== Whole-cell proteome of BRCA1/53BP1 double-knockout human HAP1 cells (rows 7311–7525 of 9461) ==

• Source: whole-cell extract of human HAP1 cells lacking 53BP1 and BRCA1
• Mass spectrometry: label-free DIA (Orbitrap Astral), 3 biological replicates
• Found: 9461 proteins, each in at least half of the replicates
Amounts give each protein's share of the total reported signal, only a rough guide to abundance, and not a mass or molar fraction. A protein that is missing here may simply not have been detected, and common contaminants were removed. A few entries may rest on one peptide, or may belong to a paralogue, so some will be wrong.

7311. SELENOM Selenoprotein M | 2.3 ppm
7312. PIP4P2 Type 2 phosphatidylinositol 4,5-bisphosphate 4-phosphatase | 2.3 ppm
7313. ECHDC3 Enoyl-CoA hydratase domain-containing protein 3, mitochondrial | 2.3 ppm
7314. EVI5 Ecotropic viral integration site 5 protein homolog | 2.3 ppm
7315. GID8 Glucose-induced degradation protein 8 homolog | 2.2 ppm
7316. SMPDL3B Acid sphingomyelinase-like phosphodiesterase 3b | 2.2 ppm
7317. TRIM3 Tripartite motif-containing protein 3 | 2.2 ppm
7318. IFIH1 Interferon-induced helicase C domain-containing protein 1 | 2.2 ppm
7319. NUDT18 8-oxo-dGDP phosphatase NUDT18 | 2.2 ppm
7320. RAP2A Ras-related protein Rap-2a | 2.2 ppm
7321. FBXL12 F-box/LRR-repeat protein 12 | 2.2 ppm
7322. MAML1 Mastermind-like protein 1 | 2.2 ppm
7323. C5orf34 Uncharacterized protein C5orf34 | 2.2 ppm
7324. TMEM161B Transmembrane protein 161B | 2.2 ppm
7325. CYBRD1 Plasma membrane ascorbate-dependent reductase CYBRD1 | 2.2 ppm
7326. CNOT8 CCR4-NOT transcription complex subunit 8 | 2.2 ppm
7327. SMUG1 Single-strand selective monofunctional uracil DNA glycosylase | 2.2 ppm
7328. SLC25A40 Mitochondrial glutathione transporter SLC25A40 | 2.2 ppm
7329. PFKFB4 6-phosphofructo-2-kinase/fructose-2,6-bisphosphatase 4 | 2.2 ppm
7330. PFDN1 Prefoldin subunit 1 | 2.2 ppm
7331. ST3GAL6 Type 2 lactosamine alpha-2,3-sialyltransferase | 2.2 ppm
7332. BTN2A1 Butyrophilin subfamily 2 member A1 | 2.2 ppm
7333. ZNF219 Zinc finger protein 219 | 2.2 ppm
7334. PIGQ Phosphatidylinositol N-acetylglucosaminyltransferase subunit Q | 2.2 ppm
7335. FHIP1B FHF complex subunit HOOK-interacting protein 1B | 2.2 ppm
7336. ARAP3 Arf-GAP with Rho-GAP domain, ANK repeat and PH domain-containing protein 3 | 2.2 ppm
7337. NCR3LG1 Natural cytotoxicity triggering receptor 3 ligand 1 | 2.2 ppm
7338. COP1 E3 ubiquitin-protein ligase COP1 | 2.2 ppm
7339. USP33 Ubiquitin carboxyl-terminal hydrolase 33 | 2.2 ppm
7340. FAT1 Protocadherin Fat 1 | 2.2 ppm
7341. FAM204A Protein FAM204A | 2.2 ppm
7342. ATP11B Phospholipid-transporting ATPase IF | 2.2 ppm
7343. DENND1B DENN domain-containing protein 1B | 2.2 ppm
7344. GARRE1 Granule associated Rac and RHOG effector protein 1 | 2.2 ppm
7345. NGEF Ephexin-1 | 2.2 ppm
7346. ZBTB34 Zinc finger and BTB domain-containing protein 34 | 2.2 ppm
7347. ZNF768 Zinc finger protein 768 | 2.2 ppm
7348. S100A8 Protein S100-A8 | 2.2 ppm
7349. UST Uronyl 2-sulfotransferase | 2.2 ppm
7350. ZBTB44 Zinc finger and BTB domain-containing protein 44 | 2.2 ppm
7351. FBXL16 F-box/LRR-repeat protein 16 | 2.2 ppm
7352. FIZ1 Flt3-interacting zinc finger protein 1 | 2.2 ppm
7353. TIGD1 Tigger transposable element-derived protein 1 | 2.2 ppm
7354. MUS81 Structure-specific endonuclease subunit MUS81 | 2.2 ppm
7355. ICA1/ICA1L Islet cell autoantigen 1 | 2.2 ppm
7356. HACD1 Very-long-chain (3R)-3-hydroxyacyl-CoA dehydratase 1 | 2.2 ppm
7357. GZF1 GDNF-inducible zinc finger protein 1 | 2.2 ppm
7358. KLHL12 Kelch-like protein 12 | 2.2 ppm
7359. ARV1 Protein ARV1 | 2.2 ppm
7360. AGPAT4 1-acyl-sn-glycerol-3-phosphate acyltransferase delta | 2.2 ppm
7361. PKD2 Polycystin-2 | 2.2 ppm
7362. RPS6KB2 Ribosomal protein S6 kinase beta-2 | 2.2 ppm
7363. KCTD20 BTB/POZ domain-containing protein KCTD20 | 2.2 ppm
7364. IRS2 Insulin receptor substrate 2 | 2.2 ppm
7365. DOK1 Docking protein 1 | 2.2 ppm
7366. FBXO45 F-box/SPRY domain-containing protein 1 | 2.2 ppm
7367. ZFHX4 Zinc finger homeobox protein 4 | 2.2 ppm
7368. DLX6 Homeobox protein DLX-6 | 2.2 ppm
7369. FGFR4 Fibroblast growth factor receptor 4 | 2.1 ppm
7370. MYNN Myoneurin | 2.1 ppm
7371. SLC1A1 Excitatory amino acid transporter 3 | 2.1 ppm
7372. SLC9A7 Sodium/hydrogen exchanger 7 | 2.1 ppm
7373. FBXL19 F-box/LRR-repeat protein 19 | 2.1 ppm
7374. RPUSD1 RNA pseudouridylate synthase domain-containing protein 1 | 2.1 ppm
7375. TNIP1 TNFAIP3-interacting protein 1 | 2.1 ppm
7376. ASB7 Ankyrin repeat and SOCS box protein 7 | 2.1 ppm
7377. SLC2A5 Solute carrier family 2, facilitated glucose transporter member 5 | 2.1 ppm
7378. PEX2 Peroxisome biogenesis factor 2 | 2.1 ppm
7379. OSBPL5 Oxysterol-binding protein-related protein 5 | 2.1 ppm
7380. COL18A1 Collagen alpha-1(XVIII) chain | 2.1 ppm
7381. TMBIM1 Protein lifeguard 3 | 2.1 ppm
7382. AADAT Kynurenine/alpha-aminoadipate aminotransferase, mitochondrial | 2.1 ppm
7383. ZNF865 Zinc finger protein 865 | 2.1 ppm
7384. RNASEL 2-5A-dependent ribonuclease | 2.1 ppm
7385. RIC8B Chaperone Ric-8B | 2.1 ppm
7386. MTHFSD Methenyltetrahydrofolate synthase domain-containing protein | 2.1 ppm
7387. IFT57 Intraflagellar transport protein 57 homolog | 2.1 ppm
7388. ZBTB43 Zinc finger and BTB domain-containing protein 43 | 2.1 ppm
7389. SINHCAF SIN3-HDAC complex-associated factor | 2.1 ppm
7390. MRC2 C-type mannose receptor 2 | 2.1 ppm
7391. CARD8 Caspase recruitment domain-containing protein 8 | 2.1 ppm
7392. POLR3GL DNA-directed RNA polymerase III subunit RPC7-like | 2.1 ppm
7393. ZNF639 Zinc finger protein 639 | 2.1 ppm
7394. DLX5/DLX2 Homeobox protein DLX-5 | 2.1 ppm
7395. COX17 Cytochrome c oxidase copper chaperone | 2.1 ppm
7396. MPV17 Mitochondrial inner membrane protein Mpv17 | 2.1 ppm
7397. NAB1 NGFI-A-binding protein 1 | 2.1 ppm
7398. TMEM120B Transmembrane protein 120B | 2.1 ppm
7399. ZC3H10 Zinc finger CCCH domain-containing protein 10 | 2.1 ppm
7400. ZNF675 Zinc finger protein 675 | 2.1 ppm
7401. SGPP1 Sphingosine-1-phosphate phosphatase 1 | 2.1 ppm
7402. ENTR1 Endosome-associated-trafficking regulator 1 | 2.1 ppm
7403. APBA3 Amyloid-beta A4 precursor protein-binding family A member 3 | 2.1 ppm
7404. IFNGR1 Interferon gamma receptor 1 | 2.1 ppm
7405. KIF18A Kinesin-like protein KIF18A | 2.1 ppm
7406. BCHE Cholinesterase | 2.1 ppm
7407. FAM135A Protein FAM135A | 2.1 ppm
7408. MEGF9 Multiple epidermal growth factor-like domains protein 9 | 2.1 ppm
7409. AP5Z1 AP-5 complex subunit zeta-1 | 2.1 ppm
7410. VEZF1 Vascular endothelial zinc finger 1 | 2.1 ppm
7411. ERVK-5/ERVK-9/ERVK-7/… Endogenous retrovirus group K member 5 Gag polyprotein | 2.1 ppm
7412. ZRANB3 DNA annealing helicase and endonuclease ZRANB3 | 2.1 ppm
7413. TECPR2 Tectonin beta-propeller repeat-containing protein 2 | 2 ppm
7414. PDE3B cGMP-inhibited 3',5'-cyclic phosphodiesterase 3B | 2 ppm
7415. CYP2U1 Cytochrome P450 2U1 | 2 ppm
7416. DNAJC30 DnaJ homolog subfamily C member 30, mitochondrial | 2 ppm
7417. ZNF414 Zinc finger protein 414 | 2 ppm
7418. TADA2B Transcriptional adapter 2-beta | 2 ppm
7419. C2orf72 Uncharacterized protein C2orf72 | 2 ppm
7420. PDIK1L/STK35 Serine/threonine-protein kinase PDIK1L | 2 ppm
7421. RBFA Putative ribosome-binding factor A, mitochondrial | 2 ppm
7422. MAFF Transcription factor MafF | 2 ppm
7423. SH2D3A SH2 domain-containing protein 3A | 2 ppm
7424. SMYD4 Protein-lysine N-methyltransferase SMYD4 | 2 ppm
7425. PELI1 E3 ubiquitin-protein ligase pellino homolog 1 | 2 ppm, found in 2 of 3
7426. TAF1C TATA box-binding protein-associated factor RNA polymerase I subunit C | 2 ppm
7427. NIPAL3 NIPA-like protein 3 | 2 ppm
7428. SLC30A3 Probable proton-coupled zinc antiporter SLC30A3 | 2 ppm
7429. HECA Headcase protein homolog | 2 ppm
7430. PPP1R3D Protein phosphatase 1 regulatory subunit 3D | 2 ppm
7431. SLC41A3 Solute carrier family 41 member 3 | 2 ppm
7432. NUDT6 Nucleoside diphosphate-linked moiety X motif 6 | 2 ppm
7433. ZNF655 Zinc finger protein 655 | 2 ppm
7434. LINGO1 Leucine-rich repeat and immunoglobulin-like domain-containing nogo receptor-interacting protein 1 | 2 ppm
7435. TXNDC16 Thioredoxin domain-containing protein 16 | 2 ppm
7436. PANX2 Pannexin-2 | 2 ppm
7437. DYNLT2B Dynein light chain Tctex-type protein 2B | 2 ppm, found in 2 of 3
7438. KLHDC2 Kelch domain-containing protein 2 | 2 ppm
7439. RASSF3 Ras association domain-containing protein 3 | 2 ppm
7440. YBX2 Y-box-binding protein 2 | 2 ppm
7441. KPNA5 Importin subunit alpha-6 | 2 ppm
7442. RITA1 RBPJ-interacting and tubulin-associated protein 1 | 2 ppm
7443. AP4M1 AP-4 complex subunit mu-1 | 2 ppm
7444. MT2A/MT1G/MT1X Metallothionein-2 | 2 ppm
7445. LZTR1 Leucine-zipper-like transcriptional regulator 1 | 2 ppm
7446. MFSD4B Sodium-dependent glucose transporter 1 | 2 ppm
7447. OVOS1 Ovostatin homolog 1 | 2 ppm
7448. CORO2B Coronin-2B | 2 ppm
7449. TGIF2 Homeobox protein TGIF2 | 2 ppm
7450. SLC66A3 Solute carrier family 66 member 3 | 2 ppm
7451. CCDC61 Centrosomal protein CCDC61 | 2 ppm
7452. KIF5A Kinesin heavy chain isoform 5A | 2 ppm
7453. PHF12 PHD finger protein 12 | 2 ppm
7454. WDR53 WD repeat-containing protein 53 | 2 ppm
7455. ALCAM CD166 antigen | 2 ppm
7456. EFHC1 EF-hand domain-containing protein 1 | 2 ppm, found in 2 of 3
7457. TAB2 TGF-beta-activated kinase 1 and MAP3K7-binding protein 2 | 2 ppm
7458. DENND1A DENN domain-containing protein 1A | 2 ppm
7459. KLHL9 Kelch-like protein 9 | 2 ppm
7460. IGF1R Insulin-like growth factor 1 receptor | 1.9 ppm
7461. MBOAT1 Membrane-bound glycerophospholipid O-acyltransferase 1 | 1.9 ppm
7462. PABIR1 PPP2R1A-PPP2R2A-interacting phosphatase regulator 1 | 1.9 ppm
7463. ZDHHC20 Palmitoyltransferase ZDHHC20 | 1.9 ppm
7464. DOCK8 Dedicator of cytokinesis protein 8 | 1.9 ppm
7465. CACNB2/CACNB3/CACNB4 Voltage-dependent L-type calcium channel subunit beta-2 | 1.9 ppm
7466. SYT11 Synaptotagmin-11 | 1.9 ppm
7467. MAML3 Mastermind-like protein 3 | 1.9 ppm
7468. ZCCHC2 Zinc finger CCHC domain-containing protein 2 | 1.9 ppm
7469. VLDLR Very low-density lipoprotein receptor | 1.9 ppm
7470. PDPN Podoplanin | 1.9 ppm
7471. SHROOM1 Protein Shroom1 | 1.9 ppm
7472. FAM161A Protein FAM161A | 1.9 ppm
7473. JAM2 Junctional adhesion molecule B | 1.9 ppm
7474. LYSMD1/LYSMD2 LysM and putative peptidoglycan-binding domain-containing protein 1 | 1.9 ppm
7475. CEP128 Centrosomal protein of 128 kDa | 1.9 ppm
7476. PDK2 [Pyruvate dehydrogenase (acetyl-transferring)] kinase isozyme 2, mitochondrial | 1.9 ppm
7477. METTL2A tRNA N(3)-cytidine methyltransferase METTL2A | 1.9 ppm
7478. TMEM260 Protein O-mannosyl-transferase TMEM260 | 1.9 ppm
7479. CCDC106 Coiled-coil domain-containing protein 106 | 1.9 ppm
7480. OTUB2 Ubiquitin thioesterase OTUB2 | 1.9 ppm
7481. VSIG10 V-set and immunoglobulin domain-containing protein 10 | 1.9 ppm
7482. NOL4L Nucleolar protein 4-like | 1.9 ppm
7483. MINDY2 Ubiquitin carboxyl-terminal hydrolase MINDY-2 | 1.9 ppm
7484. RBM23 Probable RNA-binding protein 23 | 1.9 ppm
7485. TMEM164 Transmembrane protein 164 | 1.9 ppm
7486. ELAC1 Zinc phosphodiesterase ELAC protein 1 | 1.9 ppm
7487. PLCD3 1-phosphatidylinositol 4,5-bisphosphate phosphodiesterase delta-3 | 1.9 ppm
7488. CEP104 Centrosomal protein of 104 kDa | 1.9 ppm
7489. ENO3 Beta-enolase | 1.9 ppm
7490. ZNF627 Zinc finger protein 627 | 1.9 ppm
7491. ZNF608 Zinc finger protein 608 | 1.9 ppm
7492. HMGXB3 HMG domain-containing protein 3 | 1.9 ppm
7493. ITGB1BP1 Integrin beta-1-binding protein 1 | 1.9 ppm
7494. BICC1 Protein bicaudal C homolog 1 | 1.9 ppm
7495. WDFY2 WD repeat and FYVE domain-containing protein 2 | 1.9 ppm
7496. RRAGD Ras-related GTP-binding protein D | 1.9 ppm
7497. PYGO1 Pygopus homolog 1 | 1.9 ppm
7498. CDR2 Cerebellar degeneration-related protein 2 | 1.9 ppm
7499. GNPTG N-acetylglucosamine-1-phosphotransferase subunit gamma | 1.9 ppm
7500. FAM200C Protein FAM200C | 1.9 ppm
7501. MTCL3 Microtubule cross-linking factor 3 | 1.9 ppm
7502. ATG4C Cysteine protease ATG4C | 1.9 ppm
7503. CCDC174 Coiled-coil domain-containing protein 174 | 1.9 ppm
7504. CCDC82 Coiled-coil domain-containing protein 82 | 1.9 ppm
7505. FOLH1 Glutamate carboxypeptidase 2 | 1.9 ppm
7506. RFX5 DNA-binding protein RFX5 | 1.9 ppm
7507. AZI2 5-azacytidine-induced protein 2 | 1.9 ppm
7508. ESCO1 N-acetyltransferase ESCO1 | 1.9 ppm
7509. EIF5A2 Eukaryotic translation initiation factor 5A-2 | 1.9 ppm
7510. WNK3 Serine/threonine-protein kinase WNK3 | 1.9 ppm
7511. INTS6L Integrator complex subunit 6-like | 1.9 ppm
7512. RAB38 Ras-related protein Rab-38 | 1.9 ppm
7513. UBE3D E3 ubiquitin-protein ligase E3D | 1.9 ppm
7514. RNF146 E3 ubiquitin-protein ligase RNF146 | 1.9 ppm
7515. CRELD1 Protein disulfide isomerase CRELD1 | 1.9 ppm
7516. ZNF385A Zinc finger protein 385A | 1.9 ppm
7517. SLC25A43 Solute carrier family 25 member 43 | 1.9 ppm
7518. TNFAIP8L1 Tumor necrosis factor alpha-induced protein 8-like protein 1 | 1.9 ppm
7519. TIMM8A Mitochondrial import inner membrane translocase subunit Tim8 A | 1.8 ppm, found in 2 of 3
7520. SLC18B1 MFS-type transporter SLC18B1 | 1.8 ppm
7521. C9orf72 Guanine nucleotide exchange factor C9orf72 | 1.8 ppm
7522. MIGA1 Mitoguardin 1 | 1.8 ppm
7523. YAF2 YY1-associated factor 2 | 1.8 ppm
7524. MFNG/HSD11B2 Beta-1,3-N-acetylglucosaminyltransferase manic fringe | 1.8 ppm
7525. C15orf61 Uncharacterized protein C15orf61 | 1.8 ppm